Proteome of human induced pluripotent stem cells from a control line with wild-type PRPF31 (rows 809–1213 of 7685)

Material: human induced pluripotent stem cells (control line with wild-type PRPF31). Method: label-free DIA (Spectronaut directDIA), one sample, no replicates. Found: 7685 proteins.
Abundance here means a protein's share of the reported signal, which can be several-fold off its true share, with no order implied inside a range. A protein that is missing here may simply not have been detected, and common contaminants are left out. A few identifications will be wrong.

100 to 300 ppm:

| gene | name |
| --- | --- |
| AAAS | Aladin |
| ACACA | Acetyl-CoA carboxylase 1 |
| ACOT13 | Acyl-coenzyme A thioesterase 13 |
| ACP1 | Low molecular weight phosphotyrosine protein phosphatase |
| ACTR1A | Alpha-centractin |
| ADD1 | Alpha-adducin |
| ADSL | Adenylosuccinate lyase |
| AIF1L | Allograft inflammatory factor 1-like |
| AIMP2 | Aminoacyl tRNA synthase complex-interacting multifunctional protein 2 |
| AK4 | Adenylate kinase 4, mitochondrial |
| AKAP12 | A-kinase anchor protein 12 |
| AKR1A1 | Aldo-keto reductase family 1 member A1 |
| ALDH1B1 | Aldehyde dehydrogenase X, mitochondrial |
| ALDH2 | Aldehyde dehydrogenase, mitochondrial |
| ANP32B | Acidic leucine-rich nuclear phosphoprotein 32 family member B |
| ANXA7 | Annexin A7 |
| AP1G1 | AP-1 complex subunit gamma-1 |
| AP2A1 | AP-2 complex subunit alpha-1 |
| AP2B1 | AP-2 complex subunit beta |
| AP2M1 | AP-2 complex subunit mu |
| APEH | Acylamino-acid-releasing enzyme |
| APMAP | Adipocyte plasma membrane-associated protein |
| APOE | Apolipoprotein E |
| ARHGAP1 | Rho GTPase-activating protein 1 |
| ARID3B | AT-rich interactive domain-containing protein 3B |
| ARL8A | ADP-ribosylation factor-like protein 8A |
| ARPC2 | Actin-related protein 2/3 complex subunit 2 |
| ARPC5L | Actin-related protein 2/3 complex subunit 5-like protein |
| ATP5ME | ATP synthase F(0) complex subunit e, mitochondrial |
| ATP6V1A | V-type proton ATPase catalytic subunit A |
| ATP6V1E1 | V-type proton ATPase subunit E 1 |
| ATP6V1G1 | V-type proton ATPase subunit G 1 |
| ATXN10 | Ataxin-10 |
| ATXN2L | Ataxin-2-like protein |
| BAG6 | Large proline-rich protein BAG6 |
| BCCIP | BRCA2 and CDKN1A-interacting protein |
| BOLA2 | BolA-like protein 2 |
| BOP1 | Ribosome biogenesis protein BOP1 |
| BRIX1 | Ribosome biogenesis protein BRX1 homolog |
| BTF3 | Transcription factor BTF3 |
| BYSL | Bystin |
| BZW2 | eIF5-mimic protein 1 |
| CAPN1 | Calpain-1 catalytic subunit |
| CAPNS1 | Calpain small subunit 1 |
| CASP3 | Caspase-3 |
| CBX1 | Chromobox protein homolog 1 |
| CCDC6 | Coiled-coil domain-containing protein 6 |
| CCNB1 | G2/mitotic-specific cyclin-B1 |
| CCNT1 | Cyclin-T1 |
| CD2AP | CD2-associated protein |
| CDC42 | Cell division control protein 42 homolog |
| CDC5L | Cell division cycle 5-like protein |
| CEBPZ | CCAAT/enhancer-binding protein zeta |
| CELF1 | CUGBP Elav-like family member 1 |
| CHCHD3 | MICOS complex subunit MIC19 |
| CHMP4B | Charged multivesicular body protein 4b |
| CHORDC1 | Cysteine and histidine-rich domain-containing protein 1 |
| CIRBP | Cold-inducible RNA-binding protein |
| CISD2 | CDGSH iron-sulfur domain-containing protein 2 |
| CKAP5 | Cytoskeleton-associated protein 5 |
| CKMT1A | Creatine kinase U-type, mitochondrial |
| CLDN6 | Claudin-6 |
| CNPY2 | Protein canopy homolog 2 |
| COPE | Coatomer subunit epsilon |
| COPG1 | Coatomer subunit gamma-1 |
| COPZ1 | Coatomer subunit zeta-1 |
| CORO1B | Coronin-1B |
| COX6C | Cytochrome c oxidase subunit 6C |
| COX7A2 | Cytochrome c oxidase subunit 7A2, mitochondrial |
| CPNE1 | Copine-1 |
| CPSF7 | Cleavage and polyadenylation specificity factor subunit 7 |
| CRABP2 | Cellular retinoic acid-binding protein 2 |
| CRKL | Crk-like protein |
| CRYZ | Quinone oxidoreductase |
| CSNK2A1 | Casein kinase II subunit alpha |
| CSRP2 | Cysteine and glycine-rich protein 2 |
| CTNNB1 | Catenin beta-1 |
| CTNNBL1 | Beta-catenin-like protein 1 |
| CTNND1 | Catenin delta-1 |
| CTPS2 | CTP synthase 2 |
| CUL4B | Cullin-4B |
| CYB5A | Cytochrome b5 |
| CYC1 | Cytochrome c1, heme protein, mitochondrial |
| CYCS | Cytochrome c |
| CYP51A1 | Lanosterol 14-alpha demethylase |
| DAZAP1 | DAZ-associated protein 1 |
| DCTN2 | Dynactin subunit 2 |
| DDAH2 | Putative hydrolase DDAH2 |
| DDX19A | ATP-dependent RNA helicase DDX19A |
| DDX27 | Probable ATP-dependent RNA helicase DDX27 |
| DDX39A | ATP-dependent RNA helicase DDX39A |
| DDX42 | ATP-dependent RNA helicase DDX42 |
| DDX50 | ATP-dependent RNA helicase DDX50 |
| DHCR7 | 7-dehydrocholesterol reductase |
| DHX33 | ATP-dependent RNA helicase DHX33 |
| DHX57 | Putative ATP-dependent RNA helicase DHX57 |
| DHX8 | ATP-dependent RNA helicase DHX8 |
| DKC1 | H/ACA ribonucleoprotein complex subunit DKC1 |
| DLGAP5 | Disks large-associated protein 5 |
| DNAJB1 | DnaJ homolog subfamily B member 1 |
| DNAJB6 | DnaJ homolog subfamily B member 6 |
| DNAJC7 | DnaJ homolog subfamily C member 7 |
| DNM1L | Dynamin-1-like protein |
| DNM2 | Dynamin-2 |
| DNMT1 | DNA (cytosine-5)-methyltransferase 1 |
| DPM1 | Dolichol-phosphate mannosyltransferase subunit 1 |
| DPP3 | Dipeptidyl peptidase 3 |
| DSG2 | Desmoglein-2 |
| DTYMK | Thymidylate kinase |
| DYNLRB1 | Dynein light chain roadblock-type 1 |
| EBP | 3-beta-hydroxysteroid-Delta(8),Delta(7)-isomerase |
| ECHS1 | Enoyl-CoA hydratase, mitochondrial |
| ECPAS | Proteasome adapter and scaffold protein ECM29 |
| EIF1AY | Eukaryotic translation initiation factor 1A, Y-chromosomal |
| EIF3J | Eukaryotic translation initiation factor 3 subunit J |
| EIF3M | Eukaryotic translation initiation factor 3 subunit M |
| EIF4A2 | Eukaryotic initiation factor 4A-II |
| EIF4H | Eukaryotic translation initiation factor 4H |
| EML4 | Echinoderm microtubule-associated protein-like 4 |
| ENOPH1 | Enolase-phosphatase E1 |
| EPB41L2 | Band 4.1-like protein 2 |
| EPCAM | Epithelial cell adhesion molecule |
| EPHX1 | Epoxide hydrolase 1 |
| EPPK1 | Epiplakin |
| ERLIN2 | Erlin-2 |
| ERP44 | Endoplasmic reticulum resident protein 44 |
| ETFB | Electron transfer flavoprotein subunit beta |
| FGF2 | Fibroblast growth factor 2 |
| FKBP10 | Peptidyl-prolyl cis-trans isomerase FKBP10 |
| FKBP2 | Peptidyl-prolyl cis-trans isomerase FKBP2 |
| FKBP8 | Peptidyl-prolyl cis-trans isomerase FKBP8 |
| FTSJ3 | pre-rRNA 2'-O-ribose RNA methyltransferase FTSJ3 |
| FXR1 | RNA-binding protein FXR1 |
| G6PD | Glucose-6-phosphate 1-dehydrogenase |
| GATD3 | Glutamine amidotransferase-like class 1 domain-containing protein 3, mitochondrial |
| GCN1 | Stalled ribosome sensor GCN1 |
| GCSH | Glycine cleavage system H protein, mitochondrial |
| GET3 | ATPase GET3 |
| GFPT1 | Glutamine--fructose-6-phosphate aminotransferase [isomerizing] 1 |
| GLDC | Glycine dehydrogenase (decarboxylating), mitochondrial |
| GLG1 | Golgi apparatus protein 1 |
| GMFB | Glia maturation factor beta |
| GNL3 | Guanine nucleotide-binding protein-like 3 |
| GOT1 | Aspartate aminotransferase, cytoplasmic |
| GPS1 | COP9 signalosome complex subunit 1 |
| GPX1 | Glutathione peroxidase 1 |
| GRHPR | Glyoxylate reductase/hydroxypyruvate reductase |
| GRPEL1 | GrpE protein homolog 1, mitochondrial |
| GSN | Gelsolin |
| GSR | Glutathione reductase, mitochondrial |
| GSTO1 | Glutathione S-transferase omega-1 |
| GTPBP4 | GTP-binding protein 4 |
| H2AC21 | Histone H2A type 2-B |
| HACD3 | Very-long-chain (3R)-3-hydroxyacyl-CoA dehydratase 3 |
| HADH | Hydroxyacyl-coenzyme A dehydrogenase, mitochondrial |
| HADHB | Trifunctional enzyme subunit beta, mitochondrial |
| HARS1 | Histidine--tRNA ligase, cytoplasmic |
| HCFC1 | Host cell factor 1 |
| HDGFL3 | Hepatoma-derived growth factor-related protein 3 |
| HEATR1 | HEAT repeat-containing protein 1 |
| HK2 | Hexokinase-2 |
| HLA-A | HLA class I histocompatibility antigen, A alpha chain |
| HM13 | Signal peptide peptidase |
| HNRNPH2 | Heterogeneous nuclear ribonucleoprotein H2 |
| HUWE1 | E3 ubiquitin-protein ligase HUWE1 |
| IDE | Insulin-degrading enzyme |
| IGF2BP2 | Insulin-like growth factor 2 mRNA-binding protein 2 |
| IGF2R | Cation-independent mannose-6-phosphate receptor |
| INA | Alpha-internexin |
| INS | Insulin |
| IPO9 | Importin-9 |
| IRF2BPL | Probable E3 ubiquitin-protein ligase IRF2BPL |
| IST1 | IST1 homolog |
| ISYNA1 | Inositol-3-phosphate synthase 1 |
| KDM1A | Lysine-specific histone demethylase 1A |
| KIF11 | Kinesin-like protein KIF11 |
| KIF5C | Kinesin heavy chain isoform 5C |
| KPNA4 | Importin subunit alpha-3 |
| KPNA6 | Importin subunit alpha-7 |
| L1RE1 | LINE-1 retrotransposable element ORF1 protein |
| LAP3 | Cytosol aminopeptidase |
| LBR | Delta(14)-sterol reductase LBR |
| LIG3 | DNA ligase 3 |
| LIN7A | Protein lin-7 homolog A |
| LIN7C | Protein lin-7 homolog C |
| LMAN2 | Vesicular integral-membrane protein VIP36 |
| LMNA | Prelamin-A/C |
| LONP1 | Lon protease homolog, mitochondrial |
| LPCAT1 | Lysophosphatidylcholine acyltransferase 1 |
| LRRC40 | Leucine-rich repeat-containing protein 40 |
| LRRC47 | Leucine-rich repeat-containing protein 47 |
| LSM2 | U6 snRNA-associated Sm-like protein LSm2 |
| LSM7 | U6 snRNA-associated Sm-like protein LSm7 |
| LSS | Lanosterol synthase |
| LUC7L | Putative RNA-binding protein Luc7-like 1 |
| LUC7L2 | Putative RNA-binding protein Luc7-like 2 |
| LYPLA1 | Acyl-protein thioesterase 1 |
| MAD2L1 | Mitotic spindle assembly checkpoint protein MAD2A |
| MAP1B | Microtubule-associated protein 1B |
| MAP7 | Ensconsin |
| MAPK1 | Mitogen-activated protein kinase 1 |
| MCTS1 | Malignant T-cell-amplified sequence 1 |
| MDN1 | Midasin |
| ME2 | NAD-dependent malic enzyme, mitochondrial |
| MESD | LRP chaperone MESD |
| METAP1 | Methionine aminopeptidase 1 |
| MLEC | Malectin |
| MRPS23 | Small ribosomal subunit protein mS23 |
| MRPS27 | Small ribosomal subunit protein mS27 |
| MRPS34 | Small ribosomal subunit protein mS34 |
| MTAP | S-methyl-5'-thioadenosine phosphorylase |
| MTHFD1L | Monofunctional C1-tetrahydrofolate synthase, mitochondrial |
| MTHFD2 | Bifunctional methylenetetrahydrofolate dehydrogenase/cyclohydrolase, mitochondrial |
| MTREX | Exosome RNA helicase MTR4 |
| MVD | Diphosphomevalonate decarboxylase |
| MYG1 | MYG1 exonuclease |
| NAA50 | N-alpha-acetyltransferase 50 |
| NACC1 | Nucleus accumbens-associated protein 1 |
| NAMPT | Nicotinamide phosphoribosyltransferase |
| NAPA | Alpha-soluble NSF attachment protein |
| NCAPD2 | Condensin complex subunit 1 |
| NDUFS3 | NADH dehydrogenase [ubiquinone] iron-sulfur protein 3, mitochondrial |
| NEDD8 | Ubiquitin-like protein NEDD8 |
| NIP7 | 60S ribosome subunit biogenesis protein NIP7 homolog |
| NIPSNAP1 | Protein NipSnap homolog 1 |
| NOC2L | Nucleolar complex protein 2 homolog |
| NOMO3/NOMO2 | BOS complex subunit NOMO3 |
| NOP2 | 28S rRNA (cytosine(4447)-C(5))-methyltransferase |
| NOP58 | Nucleolar protein 58 |
| NPC2 | NPC intracellular cholesterol transporter 2 |
| NRDC | Nardilysin |
| NSA2 | Ribosome biogenesis protein NSA2 homolog |
| NSFL1C | NSFL1 cofactor p47 |
| NSUN2 | RNA cytosine C(5)-methyltransferase NSUN2 |
| NUP155 | Nuclear pore complex protein Nup155 |
| NUP160 | Nuclear pore complex protein Nup160 |
| NUP205 | Nuclear pore complex protein Nup205 |
| NUP50 | Nuclear pore complex protein Nup50 |
| NUP62 | Nuclear pore glycoprotein p62 |
| NUP93 | Nuclear pore complex protein Nup93 |
| OCIAD2 | OCIA domain-containing protein 2 |
| OGA | Protein O-GlcNAcase |
| OGDH | 2-oxoglutarate dehydrogenase complex component E1 |
| PAFAH1B1 | Platelet-activating factor acetylhydrolase IB subunit beta |
| PAIP1 | Polyadenylate-binding protein-interacting protein 1 |
| PAK2 | Serine/threonine-protein kinase PAK 2 |
| PAPSS1 | Bifunctional 3'-phosphoadenosine 5'-phosphosulfate synthase 1 |
| PCK2 | Phosphoenolpyruvate carboxykinase [GTP], mitochondrial |
| PCMT1 | Protein-L-isoaspartate(D-aspartate) O-methyltransferase |
| PDCD10 | Programmed cell death protein 10 |
| PDCD11 | Protein RRP5 homolog |
| PDCD6 | Programmed cell death protein 6 |
| PDCD6IP | Programmed cell death 6-interacting protein |
| PELP1 | Proline-, glutamic acid- and leucine-rich protein 1 |
| PFDN1 | Prefoldin subunit 1 |
| PFDN2 | Prefoldin subunit 2 |
| PFDN6 | Prefoldin subunit 6 |
| PFKP | ATP-dependent 6-phosphofructokinase, platelet type |
| PGAM5 | Serine/threonine-protein phosphatase PGAM5, mitochondrial |
| PGLS | 6-phosphogluconolactonase |
| PGP | Glycerol-3-phosphate phosphatase |
| PIN4 | Peptidyl-prolyl cis-trans isomerase NIMA-interacting 4 |
| PLEC | Plectin |
| PLIN3 | Perilipin-3 |
| PMPCA | Mitochondrial-processing peptidase subunit alpha |
| PMPCB | Mitochondrial-processing peptidase subunit beta |
| PNN | Pinin |
| POR | NADPH--cytochrome P450 reductase |
| PPID | Peptidyl-prolyl cis-trans isomerase D |
| PPIL1 | Peptidyl-prolyl cis-trans isomerase-like 1 |
| PPP1R14B | Protein phosphatase 1 regulatory subunit 14B |
| PPP2R2A | Serine/threonine-protein phosphatase 2A 55 kDa regulatory subunit B alpha isoform |
| PQBP1 | Polyglutamine-binding protein 1 |
| PRPF40A | Pre-mRNA-processing factor 40 homolog A |
| PRPF6 | Pre-mRNA-processing factor 6 |
| PRPS1 | Ribose-phosphate pyrophosphokinase 1 |
| PRRC2C | Protein PRRC2C |
| PRXL2A | Peroxiredoxin-like 2A |
| PSMD14 | 26S proteasome non-ATPase regulatory subunit 14 |
| PSME1 | Proteasome activator complex subunit 1 |
| PSPC1 | Paraspeckle component 1 |
| PSPH | Phosphoserine phosphatase |
| PTPA | Serine/threonine-protein phosphatase 2A activator |
| PTRHD1 | Putative peptidyl-tRNA hydrolase PTRHD1 |
| QKI | KH domain-containing RNA-binding protein QKI |
| RAB14 | Ras-related protein Rab-14 |
| RAB18 | Ras-related protein Rab-18 |
| RAB1B | Ras-related protein Rab-1B |
| RAB34 | Ras-related protein Rab-34 |
| RALB | Ras-related protein Ral-B |
| RANBP2 | E3 SUMO-protein ligase RanBP2 |
| RANBP3 | Ran-binding protein 3 |
| RBM12 | RNA-binding protein 12 |
| RBM3 | RNA-binding protein 3 |
| RBM39 | RNA-binding protein 39 |
| RBPMS | RNA-binding protein with multiple splicing |
| RBPMS2 | RNA-binding protein with multiple splicing 2 |
| RCN2 | Reticulocalbin-2 |
| RDH11 | Retinol dehydrogenase 11 |
| RECQL | ATP-dependent DNA helicase Q1 |
| RFC2 | Replication factor C subunit 2 |
| RFC4 | Replication factor C subunit 4 |
| RFC5 | Replication factor C subunit 5 |
| RGPD3 | RanBP2-like and GRIP domain-containing protein 3 |
| RHEB | GTP-binding protein Rheb |
| RNH1 | Ribonuclease inhibitor |
| RPA1 | Replication protein A 70 kDa DNA-binding subunit |
| RPA2 | Replication protein A 32 kDa subunit |
| RPF2 | Ribosome production factor 2 homolog |
| RPS23 | Small ribosomal subunit protein uS12 |
| RPS24 | Small ribosomal subunit protein eS24 |
| RRAS | Ras-related protein R-Ras |
| RRP12 | RRP12-like protein |
| RRP1B | Ribosomal RNA processing protein 1 homolog B |
| S100A11 | Protein S100-A11 |
| SACM1L | Phosphatidylinositol-3-phosphatase SAC1 |
| SALL4 | Sal-like protein 4 |
| SCD | Stearoyl-CoA desaturase |
| SEC23B | Protein transport protein Sec23B |
| SEC31A | Protein transport protein Sec31A |
| SEC61A1 | Protein transport protein Sec61 subunit alpha isoform 1 |
| SEPTIN11 | Septin-11 |
| SEPTIN2 | Septin-2 |
| SF3A2 | Splicing factor 3A subunit 2 |
| SFXN1 | Sideroflexin-1 |
| SGTA | Small glutamine-rich tetratricopeptide repeat-containing protein alpha |
| SH3BGRL | Adapter SH3BGRL |
| SLC25A1 | Tricarboxylate transport protein, mitochondrial |
| SLC25A12 | Electrogenic aspartate/glutamate antiporter SLC25A12, mitochondrial |
| SLC25A24 | Mitochondrial adenyl nucleotide antiporter SLC25A24 |
| SLC25A4 | ADP/ATP translocase 1 |
| SLC7A3 | Cationic amino acid transporter 3 |
| SLC7A5 | Large neutral amino acids transporter small subunit 1 |
| SMARCA2 | SWI/SNF-related matrix-associated actin-dependent regulator of chromatin subfamily A member 2 |
| SMARCA4 | SWI/SNF-related matrix-associated actin-dependent regulator of chromatin subfamily A member 4 |
| SMARCA5 | SWI/SNF-related matrix-associated actin-dependent regulator of chromatin subfamily A member 5 |
| SMC1A | Structural maintenance of chromosomes protein 1A |
| SMC3 | Structural maintenance of chromosomes protein 3 |
| SMU1 | WD40 repeat-containing protein SMU1 |
| SNRPB2 | U2 small nuclear ribonucleoprotein B'' |
| SNRPC | U1 small nuclear ribonucleoprotein C |
| SNW1 | SNW domain-containing protein 1 |
| SON | Protein SON |
| SPCS2 | Signal peptidase complex subunit 2 |
| SQLE | Squalene monooxygenase |
| SRP14 | Signal recognition particle 14 kDa protein |
| SRP72 | Signal recognition particle subunit SRP72 |
| SRPK1 | SRSF protein kinase 1 |
| SRPRB | Signal recognition particle receptor subunit beta |
| SRSF10 | Serine/arginine-rich splicing factor 10 |
| SRSF11 | Serine/arginine-rich splicing factor 11 |
| SSR1 | Translocon-associated protein subunit alpha |
| STAU1 | Double-stranded RNA-binding protein Staufen homolog 1 |
| STK24 | Serine/threonine-protein kinase 24 |
| STK26 | Serine/threonine-protein kinase 26 |
| STT3B | Dolichyl-diphosphooligosaccharide--protein glycosyltransferase subunit STT3B |
| SURF4 | Surfeit locus protein 4 |
| TAGLN | Transgelin |
| TARDBP | TAR DNA-binding protein 43 |
| TBCB | Tubulin-folding cofactor B |
| TCEA1 | Transcription elongation factor A protein 1 |
| TCERG1 | Transcription elongation regulator 1 |
| TECR | Very-long-chain enoyl-CoA reductase |
| TFG | Protein TFG |
| TFRC | Transferrin receptor protein 1 |
| TIMM13 | Mitochondrial import inner membrane translocase subunit Tim13 |
| TIMM44 | Mitochondrial import inner membrane translocase subunit TIM44 |
| TJP1 | Tight junction protein 1 |
| TLN1 | Talin-1 |
| TMED9 | Transmembrane emp24 domain-containing protein 9 |
| TMEM33 | Transmembrane protein 33 |
| TNPO2 | Transportin-2 |
| TOMM20 | Mitochondrial import receptor subunit TOM20 homolog |
| TOMM22 | Mitochondrial import receptor subunit TOM22 homolog |
| TOMM70 | Mitochondrial import receptor subunit TOM70 |
| TOP2B | DNA topoisomerase 2-beta |
| TPR | Nucleoprotein TPR |
| TPX2 | Targeting protein for Xklp2 |
| TTC1 | Tetratricopeptide repeat protein 1 |
| TUBA4A | Tubulin alpha-4A chain |
| TXNDC12 | Thioredoxin domain-containing protein 12 |
| TXNRD1 | Thioredoxin reductase 1, cytoplasmic |
| U2SURP | U2 snRNP-associated SURP motif-containing protein |
| UBE2C | Ubiquitin-conjugating enzyme E2 C |
| UBE2D2 | Ubiquitin-conjugating enzyme E2 D2 |
| UBLCP1 | Ubiquitin-like domain-containing CTD phosphatase 1 |
| UBQLN1 | Ubiquilin-1 |
| UBTF | Nucleolar transcription factor 1 |
| UFM1 | Ubiquitin-fold modifier 1 |
| UMPS | Uridine 5'-monophosphate synthase |
| UPF1 | Regulator of nonsense transcripts 1 |
| USP11 | Ubiquitin carboxyl-terminal hydrolase 11 |
| USP39 | Ubiquitin carboxyl-terminal hydrolase 39 |
| USP7 | Ubiquitin carboxyl-terminal hydrolase 7 |
| USP9X | Ubiquitin carboxyl-terminal hydrolase 9X |
| VPS35 | Vacuolar protein sorting-associated protein 35 |
| VRK1 | Serine/threonine-protein kinase VRK1 |
| VTA1 | Vacuolar protein sorting-associated protein VTA1 homolog |
| WBP11 | WW domain-binding protein 11 |
| WDR18 | WD repeat-containing protein 18 |
| WDR43 | WD repeat-containing protein 43 |
| WDR77 | Methylosome protein WDR77 |
| YBX3 | Y-box-binding protein 3 |
| YTHDF3 | YTH domain-containing family protein 3 |
| ZFR | Zinc finger RNA-binding protein |